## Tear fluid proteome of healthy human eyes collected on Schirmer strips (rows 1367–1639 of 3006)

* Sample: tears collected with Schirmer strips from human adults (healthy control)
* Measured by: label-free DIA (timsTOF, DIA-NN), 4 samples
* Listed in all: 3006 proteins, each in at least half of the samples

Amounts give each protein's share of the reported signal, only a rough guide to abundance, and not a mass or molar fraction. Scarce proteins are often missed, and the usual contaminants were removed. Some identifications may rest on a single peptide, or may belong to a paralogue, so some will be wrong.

rank	gene	description	abundance (ppm)
1367	IGFBP2	Insulin-like growth factor-binding protein 2	36
1368	FAU	Ubiquitin-like FUBI-ribosomal protein eS30 fusion protein	36
1369	PCOLCE	Procollagen C-endopeptidase enhancer 1	36
1370	HAGH	Hydroxyacylglutathione hydrolase, mitochondrial	36
1371	SH3GL1	Endophilin-A2	36
1372	SMPDL3B	Acid sphingomyelinase-like phosphodiesterase 3b	36
1373	LSP1	Lymphocyte-specific protein 1	36
1374	DDX3X	ATP-dependent RNA helicase DDX3X	36
1375	FBXL8	F-box/LRR-repeat protein 8	36
1376	TRIM25	E3 ubiquitin/ISG15 ligase TRIM25	36
1377	PRRC1	Protein PRRC1	36
1378	HAGHL	Hydroxyacylglutathione hydrolase-like protein	36
1379	SERPINA7	Thyroxine-binding globulin	36
1380	CHMP1A	Charged multivesicular body protein 1a	36
1381	VAV1	Proto-oncogene vav	35
1382	ACY1	Aminoacylase-1	35
1383	CTSA	Lysosomal protective protein	35
1384	LZIC	Protein LZIC	35
1385	ACAT2	Acetyl-CoA acetyltransferase, cytosolic	35
1386	RPL5	Large ribosomal subunit protein uL18	35
1387	XYLT1	Xylosyltransferase 1	35
1388	FURIN	Furin	35
1389	IGFALS	Insulin-like growth factor-binding protein complex acid labile subunit	35
1390	GNA11	Guanine nucleotide-binding protein subunit alpha-11	35
1391	PRCP	Lysosomal Pro-X carboxypeptidase	35
1392	UBE2K	Ubiquitin-conjugating enzyme E2 K	35
1393	LSM6	U6 snRNA-associated Sm-like protein LSm6	35
1394	CAMK2D	Calcium/calmodulin-dependent protein kinase type II subunit delta	35
1395	GNPDA2	Glucosamine-6-phosphate deaminase 2	35
1396	EGFL6	Epidermal growth factor-like protein 6	35
1397	FCGBP	IgGFc-binding protein	35
1398	RO60	RNA-binding protein RO60	35
1399	AHSA1	Activator of 90 kDa heat shock protein ATPase homolog 1	35
1400	PFDN2	Prefoldin subunit 2	35
1401	GAPVD1	GTPase-activating protein and VPS9 domain-containing protein 1	35
1402	RPL10	Large ribosomal subunit protein uL16	35
1403	PSMC4	26S proteasome regulatory subunit 6B	35
1404	CKB	Creatine kinase B-type	35
1405	CLTA	Clathrin light chain A	35
1406	UGDH	UDP-glucose 6-dehydrogenase	35
1407	CTNNA1	Catenin alpha-1	35
1408	ADPRS	ADP-ribosylhydrolase ARH3	35
1409	PMVK	Phosphomevalonate kinase	35
1410	KIF21A	Kinesin-like protein KIF21A	35
1411	ELOB	Elongin-B	34
1412	ISOC1	Isochorismatase domain-containing protein 1	34
1413	LMNA	Prelamin-A/C	34
1414	CORO1C	Coronin-1C	34
1415	FUCA2	Plasma alpha-L-fucosidase	34
1416	PGGT1B	Geranylgeranyl transferase type-1 subunit beta	34
1417	TPK1	Thiamine pyrophosphokinase 1	34
1418	PPP1R2	Protein phosphatase inhibitor 2	34
1419	SEC24C	Protein transport protein Sec24C	34
1420	SRPRA	Signal recognition particle receptor subunit alpha	34
1421	EHD3	EH domain-containing protein 3	34
1422	ACTN1	Alpha-actinin-1	34
1423	NPEPL1	Probable aminopeptidase NPEPL1	34
1424	PRMT5	Protein arginine N-methyltransferase 5	34
1425	ALDOC	Fructose-bisphosphate aldolase C	34
1426	SH3GLB1	Endophilin-B1	34
1427	S100A12	Protein S100-A12	34
1428	ADSL	Adenylosuccinate lyase	34
1429	DSP	Desmoplakin	34
1430	MAL2	Protein MAL2	34
1431	HNRNPH1	Heterogeneous nuclear ribonucleoprotein H	34
1432	VPS28	Vacuolar protein sorting-associated protein 28 homolog	34
1433	YKT6	Synaptobrevin homolog YKT6	34
1434	GNAS	Guanine nucleotide-binding protein G(s) subunit alpha isoforms XLas	34
1435	RHOC	Rho-related GTP-binding protein RhoC	34
1436	AP1S1	AP-1 complex subunit sigma-1A	34
1437	C8B	Complement component C8 beta chain	34
1438	LDHAL6B	L-lactate dehydrogenase A-like 6B	33
1439	PPP6C	Serine/threonine-protein phosphatase 6 catalytic subunit	33
1440	LSM3	U6 snRNA-associated Sm-like protein LSm3	33
1441	PRKCD	Protein kinase C delta type	33
1442	SH2D4A	SH2 domain-containing protein 4A	33
1443	PURA	Transcriptional activator protein Pur-alpha	33
1444	HSP90AB4P	Putative heat shock protein HSP 90-beta 4	33
1445	SERPINA5	Plasma serine protease inhibitor	33
1446	IGKV1-8	Immunoglobulin kappa variable 1-8	33
1447	SPOCK3	Testican-3	33
1448	PITPNB	Phosphatidylinositol transfer protein beta isoform	33
1449	NAE1	NEDD8-activating enzyme E1 regulatory subunit	33
1450	AMPD3	AMP deaminase 3	33
1451	RNASE2	Non-secretory ribonuclease	33
1452	MYO6	Unconventional myosin-VI	33
1453	ARMT1	Damage-control phosphatase ARMT1	33
1454	FUS	RNA-binding protein FUS	33
1455	UBE2I	SUMO-conjugating enzyme UBC9	33
1456	DCTD	Deoxycytidylate deaminase	33
1457	MYG1	MYG1 exonuclease	33
1458	CMPK2	UMP-CMP kinase 2, mitochondrial	33
1459	GALNT4	Polypeptide N-acetylgalactosaminyltransferase 4	33
1460	UMPS	Uridine 5'-monophosphate synthase	32
1461	GALNT2	Polypeptide N-acetylgalactosaminyltransferase 2	32
1462	EIF3J	Eukaryotic translation initiation factor 3 subunit J	32
1463	RRBP1	Ribosome-binding protein 1	32
1464	REXO2	Oligoribonuclease, mitochondrial	32
1465	GLA	Alpha-galactosidase A	32
1466	PON3	Serum paraoxonase/lactonase 3	32
1467	XRCC5	X-ray repair cross-complementing protein 5	32
1468	QNG1	Queuosine 5'-phosphate N-glycosylase/hydrolase	32
1469	BTF3L4	Transcription factor BTF3 homolog 4	32
1470	ATOX1	Copper transport protein ATOX1	32
1471	MON1A	Vacuolar fusion protein MON1 homolog A	32
1472	B3GNT7	UDP-GlcNAc:betaGal beta-1,3-N-acetylglucosaminyltransferase 7	32
1473	DGKA	Diacylglycerol kinase alpha	32
1474	F10	Coagulation factor X	32
1475	RAB35	Ras-related protein Rab-35	32
1476	SRSF3	Serine/arginine-rich splicing factor 3	32
1477	PCNA	Proliferating cell nuclear antigen	32
1478	RAP1B	Ras-related protein Rap-1b	32
1479	EPRS1	Bifunctional glutamate/proline--tRNA ligase	32
1480	OSBPL11	Oxysterol-binding protein-related protein 11	32
1481	DNAJB1	DnaJ homolog subfamily B member 1	32
1482	B3GNT3	N-acetyllactosaminide beta-1,3-N-acetylglucosaminyltransferase 3	32
1483	FAM114A1	Protein NOXP20	32
1484	TPPP3	Tubulin polymerization-promoting protein family member 3	31
1485	ARSA	Arylsulfatase A	31
1486	NAGA	Alpha-N-acetylgalactosaminidase	31
1487	UNC45A	Protein unc-45 homolog A	31
1488	COMP	Cartilage oligomeric matrix protein	31
1489	GNE	Bifunctional UDP-N-acetylglucosamine 2-epimerase/N-acetylmannosamine kinase	31
1490	KLK5	Kallikrein-5	31
1491	GALT	Galactose-1-phosphate uridylyltransferase	31
1492	FAM20A	Pseudokinase FAM20A	31
1493	PSMD10	26S proteasome non-ATPase regulatory subunit 10	31
1494	XRCC6	X-ray repair cross-complementing protein 6	31
1495	PADI4	Protein-arginine deiminase type-4	31
1496	ITIH3	Inter-alpha-trypsin inhibitor heavy chain H3	31
1497	IRGQ	Immunity-related GTPase family Q protein	31
1498	PDIA4	Protein disulfide-isomerase A4	31
1499	NT5E	5'-nucleotidase	31
1500	DENR	Density-regulated protein	31
1501	SPTBN2	Spectrin beta chain, non-erythrocytic 2	31
1502	GAA	Lysosomal alpha-glucosidase	31
1503	NCSTN	Nicastrin	31
1504	RUVBL2	RuvB-like 2	31
1505	CNP	2',3'-cyclic-nucleotide 3'-phosphodiesterase	31
1506	TWF2	Twinfilin-2	31
1507	ALCAM	CD166 antigen	31
1508	ACYP2	Acylphosphatase-2	31
1509	PRKAA1	5'-AMP-activated protein kinase catalytic subunit alpha-1	31
1510	ACTN2	Alpha-actinin-2	31
1511	F8A1	40-kDa huntingtin-associated protein	31
1512	FBLN5	Fibulin-5	31
1513	PLD3	5'-3' exonuclease PLD3	31
1514	MMP10	Stromelysin-2	31
1515	IFI35	Interferon-induced 35 kDa protein	31
1516	RPL28	Large ribosomal subunit protein eL28	31
1517	UBE2Z	Ubiquitin-conjugating enzyme E2 Z	31
1518	SLC27A2	Long-chain fatty acid transport protein 2	30
1519	OSBP	Oxysterol-binding protein 1	30
1520	CASP8	Caspase-8	30
1521	FLNA	Filamin-A	30
1522	KPNA3	Importin subunit alpha-4	30
1523	UFD1	Ubiquitin recognition factor in ER-associated degradation protein 1	30
1524	RAPGEF4	Rap guanine nucleotide exchange factor 4	30
1525	RPS20	Small ribosomal subunit protein uS10	30
1526	CD2AP	CD2-associated protein	30
1527	SEC13	Protein SEC13 homolog	30
1528	PROS1	Vitamin K-dependent protein S	30
1529	HDHD2	Haloacid dehalogenase-like hydrolase domain-containing protein 2	30
1530	GPS1	COP9 signalosome complex subunit 1	30
1531	SNRPE	Small nuclear ribonucleoprotein E	30
1532	IMUP	Immortalization up-regulated protein	30
1533	PPIH	Peptidyl-prolyl cis-trans isomerase H	30
1534	MARCKS	Myristoylated alanine-rich C-kinase substrate	30
1535	KLK10	Kallikrein-10	30
1536	LAMP1	Lysosome-associated membrane glycoprotein 1	30
1537	HERC4	Probable E3 ubiquitin-protein ligase HERC4	30
1538	SIAE	Sialate O-acetylesterase	30
1539	SCEL	Sciellin	30
1540	EHD4	EH domain-containing protein 4	30
1541	SNX1	Sorting nexin-1	30
1542	STAT5B	Signal transducer and activator of transcription 5B	30
1543	ARL1	ADP-ribosylation factor-like protein 1	30
1544	SLC15A2	Solute carrier family 15 member 2	30
1545	FH	Fumarate hydratase, mitochondrial	30
1546	PEF1	Peflin	30
1547	DDX1	ATP-dependent RNA helicase DDX1	30
1548	VBP1	Prefoldin subunit 3	30
1549	H2AC21	Histone H2A type 2-B	29
1550	MRI1	Methylthioribose-1-phosphate isomerase	29
1551	NUBP1	Cytosolic Fe-S cluster assembly factor NUBP1	29
1552	DPYSL3	Dihydropyrimidinase-related protein 3	29
1553	PTPN6	Tyrosine-protein phosphatase non-receptor type 6	29
1554	IPO7	Importin-7	29
1555	RAB12	Ras-related protein Rab-12	29
1556	CPN2	Carboxypeptidase N subunit 2	29
1557	SERPINA12	Serpin A12	29
1558	C6	Complement component C6	29
1559	PDIA6	Protein disulfide-isomerase A6	29
1560	ACE	Angiotensin-converting enzyme	29
1561	GCLC	Glutamate--cysteine ligase catalytic subunit	29
1562	SRSF1	Serine/arginine-rich splicing factor 1	29
1563	KLKB1	Plasma kallikrein	29
1564	CTSF	Cathepsin F	29
1565	SEPTIN11	Septin-11	29
1566	DNAJB9	DnaJ homolog subfamily B member 9	29
1567	NFKB1	Nuclear factor NF-kappa-B p105 subunit	29
1568	GALNT1	Polypeptide N-acetylgalactosaminyltransferase 1	29
1569	FTH1	Ferritin heavy chain	29
1570	NT5DC1	5'-nucleotidase domain-containing protein 1	29
1571	APMAP	Adipocyte plasma membrane-associated protein	29
1572	NFATC1	Nuclear factor of activated T-cells, cytoplasmic 1	29
1573	CSE1L	Exportin-2	29
1574	PLPBP	Pyridoxal phosphate homeostasis protein	29
1575	RCC2	Protein RCC2	29
1576	PRKAR2A	cAMP-dependent protein kinase type II-alpha regulatory subunit	28
1577	CAD	Multifunctional protein CAD	28
1578	SLC13A2	Solute carrier family 13 member 2	28
1579	GNPNAT1	Glucosamine 6-phosphate N-acetyltransferase	28
1580	ERO1A	ERO1-like protein alpha	28
1581	SULF2	Extracellular sulfatase Sulf-2	28
1582	RPL23	Large ribosomal subunit protein uL14	28
1583	ISYNA1	Inositol-3-phosphate synthase 1	28
1584	IMPDH2	Inosine-5'-monophosphate dehydrogenase 2	28
1585	COPS6	COP9 signalosome complex subunit 6	28
1586	SUMF2	Inactive C-alpha-formylglycine-generating enzyme 2	28
1587	TPM1	Tropomyosin alpha-1 chain	28
1588	RPL38	Large ribosomal subunit protein eL38	28
1589	POLD1	DNA polymerase delta catalytic subunit	28
1590	TRPC4	Short transient receptor potential channel 4	28
1591	RUVBL1	RuvB-like 1	28
1592	CAMP	Cathelicidin antimicrobial peptide	28
1593	EIF3D	Eukaryotic translation initiation factor 3 subunit D	28
1594	ACLY	ATP-citrate synthase	28
1595	IARS1	Isoleucine--tRNA ligase, cytoplasmic	28
1596	IGFBP5	Insulin-like growth factor-binding protein 5	28
1597	RPIA	Ribose-5-phosphate isomerase	28
1598	FDCSP	Follicular dendritic cell secreted peptide	28
1599	COTL1	Coactosin-like protein	28
1600	UBQLN1	Ubiquilin-1	28
1601	LMO7	LIM domain only protein 7	28
1602	CTSG	Cathepsin G	28
1603	IGHV1-58	Immunoglobulin heavy variable 1-58	27
1604	COPS5	COP9 signalosome complex subunit 5	27
1605	HNRNPDL	Heterogeneous nuclear ribonucleoprotein D-like	27
1606	CIB1	Calcium and integrin-binding protein 1	27
1607	CHMP2A	Charged multivesicular body protein 2a	27
1608	SUGT1	Protein SGT1 homolog	27
1609	RRM2B	Ribonucleoside-diphosphate reductase subunit M2 B	27
1610	H2BC26	Histone H2B type 3-B	27
1611	FN3KRP	Ketosamine-3-kinase	27
1612	DCTPP1	dCTP pyrophosphatase 1	27
1613	CAMK1D	Calcium/calmodulin-dependent protein kinase type 1D	27
1614	MOCS2	Molybdopterin synthase sulfur carrier subunit	27
1615	RAB1A	Ras-related protein Rab-1A	27
1616	SRSF4	Serine/arginine-rich splicing factor 4	27
1617	SGSH	N-sulphoglucosamine sulphohydrolase	27
1618	GCA	Grancalcin	27
1619	SEMA3D	Semaphorin-3D	27
1620	AZU1	Azurocidin	27
1621	CXCL10	C-X-C motif chemokine 10	27
1622	ENPP4	Bis(5'-adenosyl)-triphosphatase ENPP4	27
1623	CRKL	Crk-like protein	27
1624	PRKACA	cAMP-dependent protein kinase catalytic subunit alpha	27
1625	GSTA4	Glutathione S-transferase A4	27
1626	LRRC26	Leucine-rich repeat-containing protein 26	27
1627	SRP9	Signal recognition particle 9 kDa protein	27
1628	PTGDS	Prostaglandin-H2 D-isomerase	27
1629	SPTBN1	Spectrin beta chain, non-erythrocytic 1	27
1630	APOF	Apolipoprotein F	27
1631	CARS1	Cysteine--tRNA ligase, cytoplasmic	27
1632	GALNT3	Polypeptide N-acetylgalactosaminyltransferase 3	27
1633	S100A10	Protein S100-A10	27
1634	CTPS2	CTP synthase 2	27
1635	CCS	Copper chaperone for superoxide dismutase	27
1636	TPD52L1	Tumor protein D53	27
1637	DDX17	Probable ATP-dependent RNA helicase DDX17	27
1638	PPP4C	Serine/threonine-protein phosphatase 4 catalytic subunit	27
1639	UBXN1	UBX domain-containing protein 1	27